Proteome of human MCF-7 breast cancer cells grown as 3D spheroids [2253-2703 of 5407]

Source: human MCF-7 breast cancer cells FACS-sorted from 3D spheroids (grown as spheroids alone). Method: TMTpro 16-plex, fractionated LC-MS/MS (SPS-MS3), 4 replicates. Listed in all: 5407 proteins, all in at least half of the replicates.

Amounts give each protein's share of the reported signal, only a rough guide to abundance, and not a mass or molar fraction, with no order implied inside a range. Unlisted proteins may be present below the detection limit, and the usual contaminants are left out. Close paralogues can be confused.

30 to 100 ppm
ABI1
ACP2
ACY1
ADISSP
AFF4
AGPS
AGRN
AK6
AKAP11
AKAP8
ALDH3A2
ALKBH5
ANAPC5
ANKRD50
ANP32E
AP3S1
APPL1
ARAP1
ARB2A
ARFGEF3
ARHGAP18
ARHGAP29
ARHGEF10
ARHGEF5
ARID1B
ARL1
ARMC6
ARNT
ASCC1
ATAD3A
ATE1
ATG16L1
ATP6V1F
ATXN3
BAG1
BAIAP2L1
BCAS3
BCR
BLMH
BOLA1
BRK1
BROX
BUD23
BYSL
C11orf98
CAB39L
CALCOCO2
CAMK2G
CAMKK2
CANT1
CAPN7
CASC3
CASKIN2
CASP6
CBFB
CBL
CBX8
CCDC112
CCDC186
CCDC50
CCDC86
CCNK
CD47
CDC42EP4
CDK4
CDK5RAP2
CDKN2AIP
CEBPZ
CENPK
CEP131
CEP170
CEP350
CEP41
CETN2
CFAP298
CFL2
CHAF1B
CHMP7
CHTF18
CHUK
CIP2A
CIT
CLASP2
CLIP2
CLK3
CLMN
COMMD3-BMI1
COMMD5
CROCC
CRYBG3
CSNK1D
CWC22
CYFIP1
DCTPP1
DDX10
DDX39A
DDX52
DDX55
DECR2
DENR
DESI1
DHX29
DICER1
DIMT1
DLG5
DMAP1
DNAJA3
DNAJC10
DNAJC9
DNASE2
DPM1
DPY30
DTNA
DUS2
DVL2
DYNC1LI2
DYNLL1
ECHDC1
EDC3
EEF1AKMT4-ECE2
EEF1E1
EHD3
EIF1AD
EIF2AK2
EIF2AK4
EIF2D
ELP1
ENOSF1
ENPP1
EP400
EPN2
ESF1
EXOSC2
EXOSC5
F8A1
FADD
FAIM
FAM114A2
FARP1
FBL
FIG4
FIRRM
FKBP8
FN3KRP
FOXO3
FRYL
GALNS
GALNT1
GBP2
GCLM
GINS1
GLS
GNA11
GNE
GPRC5A
GPS1
GTF2B
GTF2F1
GTF3C2
HARS2
HAT1
HAX1
HDAC1
HDGFL3
HDHD2
HEATR1
HECTD4
HERC2
HIKESHI
HIRIP3
HMG20B
HNRNPLL
HOMER3
HS2ST1
HSCB
HSPA4L
HSPBP1
IBA57
IFI16
IGSF3
IMP4
IQSEC2
IREB2
IRF2BP1
IRF2BP2
IRF2BPL
IRF9
ISOC2
ITPRID2
JPT2
KDM4A
KIF1C
KIF23
KIN
KRR1
KYAT3
L2HGDH
LAMTOR2
LCP1
LPP
LRCH3
LTV1
MAP1A
MAP2K3
MARK2
MDN1
MED13
MED17
MEPCE
METTL26
METTL3
MICALL1
MOCS2
MOCS3
MPDZ
MRPL13
MRPL19
MRPL32
MRPS31
MRPS5
MTCL2
MTMR1
MTR
MTX1
MUC5B
MYBBP1A
NAA30
NAPB
NAPG
NARS2
NBAS
NCAM2
NDE1
NDUFA2
NDUFA9
NF2
NFKB2
NFKBIA
NHSL3
NIPBL
NMT2
NOB1
NOL10
NOMO2
NOP14
NOP16
NOTCH2
NPEPL1
NRCAM
NSUN5
NT5DC3
NUDCD1
NUDT4
NUP160
NUP37
NUP42
NUP88
OSBPL11
OSBPL2
OTUD6B
OTUD7B
PAFAH1B3
PAPOLA
PARD6B
PAXX
PCBD2
PCNT
PDCL
PDE5A
PDE6D
PDK1
PELO
PFDN5
PFKFB2
PGLS
PGM2L1
PHF3
PHKB
PI4K2B
PI4KA
PIP5K1C
PKP2
PLCB1
PLEKHF2
PLPBP
PLS1
PM20D2
PNISR
PNO1
POLD2
POLG
POLR1A
POLR1C
PPME1
PPP1R12C
PPP1R2
PPP1R9B
PPP2R1B
PPP4R2
PPP6R1
PPP6R2
PQBP1
PRAG1
PRKACA
PRKCA
PRMT3
PRPSAP2
PRUNE1
PSME3IP1
PSMG1
PTBP3
PUM3
PUS7L
PYCR1
PYCR2
PYROXD2
QSOX1
RAB15
RAB3D
RAB4A
RABAC1
RAC1
RALB
RAP2C
RBM34
RBSN
RFC2
RFC5
RFX1
RHEB
RIOX2
RPP38
RPS27
RPS29
RRAGC
RRAS2
RRP12
RRP1B
RSRC2
RTN4IP1
RTRAF
SEC22B
SEPTIN10
SETD1A
SETD2
SHROOM3
SIL1
SKIC2
SKIC3
SLAIN2
SLTM
SMAP2
SMG5
SMNDC1
SMTN
SNRPD1
SNX16
SNX7
SNX9
SPIN1
SREK1
SRP19
SRSF11
STAM
STAT5A
STRIP1
STRN4
STT3B
STX16
STX7
SULF2
SUMO1
SYNM
TAF7
TAOK2
TASOR
TBC1D22B
TBC1D8B
TBCA
TBCC
TBCE
TBL1XR1
TBL3
TBX2
TCEAL3
TECPR2
TGFBRAP1
TIA1
TICAM2
TLK2
TM9SF4
TMA7
TMED4
TNIK
TNRC6A
TNRC6B
TOM1
TOM1L1
TOMM70
TP53BP2
TPP1
TRAPPC10
TRAPPC3
TRAPPC6B
TRIM11
TRIM21
TRIM32
TRMT1L
TRMT5
TRMT6
TSC1
TSC2
TSC22D1
TSEN54
TTC4
TTC5
TTLL12
TXNIP
TYW5
UBA7
UBE2D3
UBR3
UHRF1
UNC119B
UNC13D
UPF3B
USP24
USP3
USP34
UTP25
UTP6
UXS1
VARS2
VPS36
VPS41
VPS51
VPS53
WDFY3
WDR13
WDR26
WDR47
WDR48
WDR70
WRNIP1
XPO4
YKT6
YME1L1
ZC3H7B
ZCCHC9
ZFYVE16
ZNF318